Protein content of untreated human metastatic prostate cancer organoids (rows 1–544 of 7084)

This profile comes from untreated organoids grown in a basement membrane matrix from a patient's metastatic prostate cancer. Patient-derived organoids preserve many features of the original tumour epithelium and are used to test drug responses outside the body.

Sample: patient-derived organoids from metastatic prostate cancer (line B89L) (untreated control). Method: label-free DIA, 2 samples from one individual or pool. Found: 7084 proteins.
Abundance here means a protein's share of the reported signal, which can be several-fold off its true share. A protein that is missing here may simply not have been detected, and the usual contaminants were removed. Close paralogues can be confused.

Gene	Accession	Amount (%)
H4C1	P62805	2.4
PGK1	P00558	1.8
H2BK1/H2BC5	A0A2R8Y619	1.8
KRT8	P05787	1.6
AGR2	O95994	1.6
H3-7	Q5TEC6	1.2
GAPDH	P04406	1.1
PPIA	P62937	1
PKM	P14618	0.95
KRT19	P08727	0.92
H3C1/H3-3A/H3C15	P68431	0.85
TPI1	P60174	0.84
GPI	P06744	0.81
ACTB/ACTG1	P60709	0.8
H1-4/H1-3/H1-2	P10412	0.76
MDH2	P40926	0.74
LDHA	P00338	0.72
ALDOA	P04075	0.69
ENO1	P06733	0.67
KRT18	P05783	0.66
FASN	P49327	0.66
ANXA2P2/ANXA2	A6NMY6	0.57
H2AC20/H2AC18	Q16777	0.56
S100A11	P31949	0.56
TRAP1	Q12931	0.55
H2BC5	P58876	0.54
TUBA4A/TUBA1C	P68366	0.46
H2AX/H2AC21	P16104	0.44
ATP5F1B	P06576	0.44
PFN1	P07737	0.41
PGAM1	P18669	0.4
S100A10	P60903	0.38
LMNA	P02545	0.38
PARK7	Q99497	0.37
YWHAZ	P63104	0.36
RPA2	P15927	0.34
CFL1	P23528	0.34
HSP90AB1	P08238	0.33
HSPA1L	P34931	0.33
H2AZ1/H2AZ2	P0C0S5	0.3
RPS27A	P62979	0.3
IDH2	P48735	0.29
ATP5F1A	P25705	0.28
H1-5	P16401	0.27
RPS8	P62241	0.25
ANXA5	P08758	0.25
YWHAE	P62258	0.23
H2BC11/H2BC17	P06899	0.23
VDAC1	P21796	0.21
ANXA1	P04083	0.21
HNRNPA2B1	P22626	0.21
HSPA1A/HSPA1B	P0DMV8	0.21
RACK1	P63244	0.2
HSPB1	P04792	0.2
PDIA3	P30101	0.19
TGM2	P21980	0.19
SLC25A5	P05141	0.19
ACTN4	O43707	0.19
HSPA8	P11142	0.19
ACLY	P53396	0.18
MACROH2A1	O75367	0.18
RPS3A	P61247	0.18
PPIB	P23284	0.18
HSPA5	P11021	0.18
PEBP1	P30086	0.18
AZGP1	P25311	0.18
TUBB4A/TUBB/TUBB4B/…	P04350	0.17
P4HB	P07237	0.17
PCBP1	Q15365	0.17
HSP90B1	P14625	0.17
RPL14	P50914	0.16
PLEC	Q15149	0.16
ANXA2	P07355	0.16
HSPD1	P10809	0.16
AHNAK	Q09666	0.16
HMGB1	P09429	0.15
PRDX6	P30041	0.15
H1-0	P07305	0.15
TXNDC5	Q8NBS9	0.15
HNRNPC	P07910	0.15
RPL6	Q02878	0.15
RPL23A	P62750	0.15
PTBP1	P26599	0.14
ADH5	P11766	0.14
DYNLL1/DYNLL2	P63167	0.14
IDH1	O75874	0.14
TUBA1C	Q9BQE3	0.14
PHB1	P35232	0.14
NAMPT	P43490	0.14
YWHAG	P61981	0.13
PSME1	Q06323	0.13
RPL17	P18621	0.13
PRDX4	Q13162	0.13
GLO1	Q04760	0.13
ERGIC1	Q969X5	0.13
AHCY	P23526	0.13
TKT	P29401	0.13
MDH1	P40925	0.13
BCAP31	P51572	0.13
HNRNPD	Q14103	0.13
HSD17B12	Q53GQ0	0.13
PSPH	P78330	0.13
MYH9	P35579	0.13
PDXK	O00764	0.13
PRDX1	Q06830	0.12
CLTC	Q00610	0.12
ECHS1	P30084	0.12
LDHB	P07195	0.12
EEF2	P13639	0.12
HSPE1	P61604	0.12
PFKP	Q01813	0.12
NANS	Q9NR45	0.12
NONO	Q15233	0.12
PSMA1	P25786	0.12
ATP5F1C	P36542	0.12
RPL3	P39023	0.12
TALDO1	P37837	0.12
LMAN1	P49257	0.12
RPL32	P62910	0.11
ERP29	P30040	0.11
APRT	P07741	0.11
DSTN	P60981	0.11
RAN	P62826	0.11
ALYREF	Q86V81	0.11
RPL4	P36578	0.11
GANAB	Q14697	0.11
HADH	Q16836	0.11
ELAPOR1	Q6UXG2	0.11
CNDP2	Q96KP4	0.11
SUCLG1	P53597	0.11
RPS3	P23396	0.11
EEF1G	P26641	0.11
MYDGF	Q969H8	0.11
SFPQ	P23246	0.11
COMT	P21964	0.11
ARF3/ARF1	P61204	0.1
CS	O75390	0.1
PAICS	P22234	0.1
IQGAP1	P46940	0.1
PDIA6	Q15084	0.1
UBA6	A0AVT1	0.1
PFKL	P17858	0.1
RPL5	P46777	0.1
CCT8	P50990	0.1
FBP1	P09467	0.099
CCT5	P48643	0.099
VDAC2	P45880	0.099
TPP1	O14773	0.098
VCP	P55072	0.098
CLTCL1/CLTC	P53675	0.098
SFN	P31947	0.098
TUBB4B	P68371	0.097
RPL10A	P62906	0.097
PHB2	Q99623	0.097
ACO2	Q99798	0.097
RPL9	P32969	0.096
UBE2L3	P68036	0.095
GSTO1	P78417	0.094
NDRG1	Q92597	0.094
S100A4	P26447	0.093
AK2	P54819	0.093
RPS25	P62851	0.093
RPS11	P62280	0.092
RPLP0	P05388	0.092
POLD1	P28340	0.091
CCT2	P78371	0.091
COX4I1	P13073	0.09
RPL27	P61353	0.09
CRAT	P43155	0.09
PRDX3	P30048	0.09
ETFB	P38117	0.09
MIF	P14174	0.089
PRDX5	P30044	0.089
RPS20	P60866	0.089
RPL7	P18124	0.088
STIP1	P31948	0.088
RPS6	P62753	0.088
RPS23	P62266	0.087
CCT3	P49368	0.087
ATP1B1	P05026	0.087
RPL29	P47914	0.086
EEF1A1/EEF1A1P5	P68104	0.086
ATP2A2	P16615	0.086
RTN4	Q9NQC3	0.086
NME2	P22392	0.085
HNRNPA1	P09651	0.084
PPA2	Q9H2U2	0.084
RPS2	P15880	0.084
RPN2	P04844	0.084
CBR1	P16152	0.084
TMED10	P49755	0.083
PLIN3	O60664	0.083
PRDX2	P32119	0.083
RPSA	P08865	0.082
RPL8	P62917	0.082
HSP90AA1	P07900	0.082
ERO1A	Q96HE7	0.082
COL3A1	P02461	0.082
NPM1	P06748	0.082
CANX	P27824	0.081
ANXA3	P12429	0.08
NCL	P19338	0.08
CTSB	P07858	0.08
XRCC6	P12956	0.079
RPL18	Q07020	0.079
PA2G4	Q9UQ80	0.078
ALDH7A1	P49419	0.077
LMNB1	P20700	0.077
PDIA4	P13667	0.077
RPL22	P35268	0.076
ILF3	Q12906	0.075
PHGDH	O43175	0.075
HNRNPK	P61978	0.075
GDI2	P50395	0.074
MTHFD1L	Q6UB35	0.074
HNRNPH2	P55795	0.074
RPL31	P62899	0.073
HSPA9	P38646	0.073
RPN1	P04843	0.073
RPL13A	P40429	0.072
PCBP3/PCBP1/PCBP2	P57721	0.072
UGP2	Q16851	0.072
COPB1	P53618	0.072
SORD	Q00796	0.072
RPL37A	P61513	0.072
RPS15	P62841	0.072
MGST3	O14880	0.072
CAP1	Q01518	0.071
MARS1	P56192	0.071
PGD	P52209	0.071
SELENBP1	Q13228	0.07
TPD52	P55327	0.07
SRSF3	P84103	0.07
CYC1	P08574	0.07
MGST2	Q99735	0.07
RPL12	P30050	0.07
USO1	O60763	0.07
GPX1	P07203	0.069
RPS4X	P62701	0.069
ATP1A1	P05023	0.069
SET	Q01105	0.069
EPRS1	P07814	0.069
ANXA7	P20073	0.069
UQCRC1	P31930	0.068
IARS2	Q9NSE4	0.068
PTGES3	Q15185	0.068
PPA1	Q15181	0.068
ISOC2	Q96AB3	0.068
SFXN1	Q9H9B4	0.068
ETFA	P13804	0.067
HNRNPU	Q00839	0.067
RPS9	P46781	0.067
RPS7	P62081	0.066
RPS28	P62857	0.066
CALR	P27797	0.066
FKBP1A	P62942	0.066
RPS16	P62249	0.065
UBA1	P22314	0.065
SLC25A3	Q00325	0.065
LGALS3	P17931	0.065
COPB2	P35606	0.065
GOT2	P00505	0.065
PARP1	P09874	0.064
PGLS	O95336	0.064
RPS14	P62263	0.063
CRABP2	P29373	0.063
DDX39A/DDX39B	O00148	0.063
SLC12A2	P55011	0.063
TUFM	P49411	0.063
EEF1D	P29692	0.063
GUSB	P08236	0.063
RPL26/RPL26L1	P61254	0.062
CLIC1	O00299	0.062
EWSR1	Q01844	0.062
RPS13	P62277	0.062
ATP6V1E1	P36543	0.062
RPS21	P63220	0.062
PYGB	P11216	0.062
HNRNPDL	O14979	0.061
RPL13	P26373	0.061
ECH1	Q13011	0.061
P4HA1	P13674	0.06
FEN1	P39748	0.06
U2AF2	P26368	0.06
HDGF	P51858	0.059
RPL36	Q9Y3U8	0.059
YWHAQ	P27348	0.059
WDR1	O75083	0.059
H2AC4/H2AC25/H2AC6	P04908	0.058
TXNDC17	Q9BRA2	0.058
HNRNPF	P52597	0.058
SERPINH1	P50454	0.058
CALU	O43852	0.057
RPL23	P62829	0.056
RPS4Y1/RPS4X	P22090	0.056
CDC42	P60953	0.056
KLK3	P07288	0.056
CST3	P01034	0.056
RPS12	P25398	0.056
HNRNPL	P14866	0.055
RPS15A	P62244	0.055
PRKCSH	P14314	0.055
MB	P02144	0.055
DSP	P15924	0.055
CAPN2	P17655	0.054
ASL	P04424	0.054
TUBB	P07437	0.054
ACAD10	Q6JQN1	0.054
EIF4E	P06730	0.054
HNRNPM	P52272	0.054
RPL38	P63173	0.054
LCP1	P13796	0.054
IMMT	Q16891	0.054
HINT1	P49773	0.054
ARPC3	O15145	0.053
RNPEP	Q9H4A4	0.053
DDX17	Q92841	0.053
TM9SF2	Q99805	0.053
FABP5	Q01469	0.053
ARL6IP5	O75915	0.053
ALDH18A1	P54886	0.053
HNRNPR	O43390	0.052
NPEPPS	P55786	0.052
DHX9	Q08211	0.052
NAP1L1	P55209	0.052
RAB1A	P62820	0.052
TMED4	Q7Z7H5	0.052
SUMO1	P63165	0.052
HADHA	P40939	0.051
CRIP2	P52943	0.051
CSTB	P04080	0.051
CTNND1	O60716	0.051
SEPTIN2	Q15019	0.051
LTA4H	P09960	0.051
PSAT1	Q9Y617	0.051
LPCAT3	Q6P1A2	0.051
RPS5	P46782	0.051
RPS18	P62269	0.05
COPA	P53621	0.05
CPNE3	O75131	0.05
RPL7A	P62424	0.05
SLC25A1	P53007	0.05
ACADVL	P49748	0.05
FDPS	P14324	0.05
AIFM1	O95831	0.049
ALDOC	P09972	0.049
CTSD	P07339	0.049
TRIM28	Q13263	0.049
AARS1	P49588	0.049
RPL28	P46779	0.049
MYL12B/MYL12A	O14950	0.049
HNRNPA3	P51991	0.049
NDUFA13	Q9P0J0	0.049
UGDH	O60701	0.049
HMGB2	P26583	0.049
ALDH9A1	P49189	0.048
SOD1	P00441	0.048
RTN3	O95197	0.048
RAD23B	P54727	0.048
ALCAM	Q13740	0.048
FUS	P35637	0.048
HYOU1	Q9Y4L1	0.048
CD63	P08962	0.048
SYPL1	Q16563	0.048
DECR1	Q16698	0.047
RPL11	P62913	0.047
RPL21	P46778	0.047
NID1	P14543	0.047
TCP1	P17987	0.047
PSMA6	P60900	0.047
CMAS	Q8NFW8	0.047
GDI1	P31150	0.047
ATIC	P31939	0.046
COPG1	Q9Y678	0.046
GTF2I	P78347	0.046
SEC61A1	P61619	0.046
RPL34	P49207	0.046
LRRC59	Q96AG4	0.046
RPS19	P39019	0.046
RPL15	P61313	0.046
DPP7	Q9UHL4	0.046
ARL1	P40616	0.046
CAPZB	P47756	0.046
RARS1	P54136	0.046
VAPA	Q9P0L0	0.046
ATP5PO	P48047	0.046
CSRP1	P21291	0.045
ALDH1A3	P47895	0.045
PRPS1	P60891	0.045
TMED7	Q9Y3B3	0.045
NIPSNAP2	O75323	0.045
RHOC/RHOA	P08134	0.045
TST	Q16762	0.045
DCXR	Q7Z4W1	0.045
SRSF7	Q16629	0.045
DLD	P09622	0.045
RNH1	P13489	0.045
PPP2R1A	P30153	0.045
HIBADH	P31937	0.044
SDHA	P31040	0.044
GMDS	O60547	0.044
ANAPC2	Q9UJX6	0.044
API5	Q9BZZ5	0.044
RPL10	P27635	0.043
GOLGB1	Q14789	0.043
NACA	E9PAV3	0.043
PLOD2	O00469	0.043
FKBP2	P26885	0.043
VAC14	Q08AM6	0.043
RPL30	P62888	0.043
ARPC4	P59998	0.043
CYCS	P99999	0.043
ECI2	O75521	0.043
NDUFB4	O95168	0.043
DYNC1H1	Q14204	0.043
HPRT1	P00492	0.042
YWHAB	P31946	0.042
RAC3/RAC1	P60763	0.042
GATD3	P0DPI2	0.042
SNRPA	P09012	0.042
SSBP1	Q04837	0.042
BLVRB	P30043	0.042
GLG1	Q92896	0.042
ACTR2	P61160	0.042
AIMP2	Q13155	0.042
G3BP1	Q13283	0.041
ABHD14B	Q96IU4	0.041
RPL35	P42766	0.041
ACTR3	P61158	0.041
SUB1	P53999	0.041
SLC35B2	Q8TB61	0.041
NARS1	O43776	0.04
BLVRA	P53004	0.04
NUCKS1	Q9H1E3	0.04
GSTK1	Q9Y2Q3	0.04
PRKDC	P78527	0.04
HNRNPH1	P31943	0.04
ALOX15B	O15296	0.04
LAMP2	P13473	0.04
CCT4	P50991	0.04
GSN	P06396	0.04
VDAC3	Q9Y277	0.04
RPL35A	P18077	0.04
YARS1	P54577	0.04
PDCD6IP	Q8WUM4	0.04
RPS27/RPS27L	P42677	0.04
PPP1CB	P62140	0.039
ARPC5	O15511	0.039
SSR1	P43307	0.039
UBE2N	P61088	0.039
FBL	P22087	0.039
ACTBL2	Q562R1	0.039
PTMS	P20962	0.039
PYCR1	P32322	0.039
ARCN1	P48444	0.039
TXN	P10599	0.039
VAT1	Q99536	0.039
IVD	P26440	0.038
NIPSNAP1	Q9BPW8	0.038
ACADM	P11310	0.038
AIMP1	Q12904	0.038
NQO1	P15559	0.038
LRPPRC	P42704	0.038
ALDH3A1	P30838	0.038
PSMD4	P55036	0.038
AKR1A1	P14550	0.038
RAB11A/RAB11B	P62491	0.038
HSPA2	P54652	0.037
GAA	P10253	0.037
ILF2	Q12905	0.037
ACTN1	P12814	0.037
XRCC5	P13010	0.037
PABPC1	P11940	0.037
ARF4	P18085	0.037
TM9SF3	Q9HD45	0.037
UQCRC2	P22695	0.037
ACAT2	Q9BWD1	0.037
ERP44	Q9BS26	0.037
GAR1	Q9NY12	0.037
TMED3	Q9Y3Q3	0.037
MTHFD1	P11586	0.037
SHMT2	P34897	0.037
COX6C	P09669	0.036
PACSIN2	Q9UNF0	0.036
TMEM109	Q9BVC6	0.036
SPTBN1	Q01082	0.036
DDX39B	Q13838	0.036
CAPS	Q13938	0.036
PDXDC1	Q6P996	0.036
PSMD2	Q13200	0.036
STOML2	Q9UJZ1	0.036
COPZ1	P61923	0.036
DDB1	Q16531	0.036
CMPK1	P30085	0.036
GNG12	Q9UBI6	0.036
RPL39/RPL39P5	P62891	0.036
SUCLG2	Q96I99	0.036
PSMB1	P20618	0.036
MLEC	Q14165	0.036
LMNB2	Q03252	0.035
RCN1	Q15293	0.035
DAZAP1	Q96EP5	0.035
LAMP1	P11279	0.035
RPS17	P08708	0.035
HK2	P52789	0.035
COPE	O14579	0.035
EIF5A	P63241	0.035
AGA	P20933	0.035
AGR3	Q8TD06	0.035
ATP5ME	P56385	0.035
NDUFA8	P51970	0.035
SCARB2	Q14108	0.035
TMEM205	Q6UW68	0.035
ANP32B	Q92688	0.034
CTNNA2/CTNNA1	P26232	0.034
ELAVL1	Q15717	0.034
HEBP2	Q9Y5Z4	0.034
DIABLO	Q9NR28	0.034
GPD2	P43304	0.034
OAS3	Q9Y6K5	0.034
PSMA3	P25788	0.034
JUP	P14923	0.034
SEC31A	O94979	0.034
RPL36A/RPL36AL	P83881	0.034
ATP5PB	P24539	0.034
PGM2	Q96G03	0.034
PKP2	Q99959	0.034
KPNB1	Q14974	0.034
GLUD1	P00367	0.033
PGM1	P36871	0.033
ACAT1	P24752	0.033
GSS	P48637	0.033
KHSRP	Q92945	0.033
OTUB1	Q96FW1	0.033
ESD	P10768	0.033
SRSF1	Q07955	0.033
DHCR7	Q9UBM7	0.033
GARS1	P41250	0.033
PPP1CC/PPP1CA/PPP1CB	P36873	0.033
SND1	Q7KZF4	0.033
GALNT6	Q8NCL4	0.033
ETHE1	O95571	0.033
LAP3	P28838	0.033
RHOA	P61586	0.033

Simple-epithelial keratins KRT8, KRT18 and KRT19 rank near the top along with AGR2, a secretory-pathway protein often raised in adenocarcinomas. Histones and glycolytic enzymes such as PGK1, GAPDH, PKM and TPI1 are among the most abundant proteins. The two replicates are repeats from a single patient's organoid line, so they do not capture variation between patients.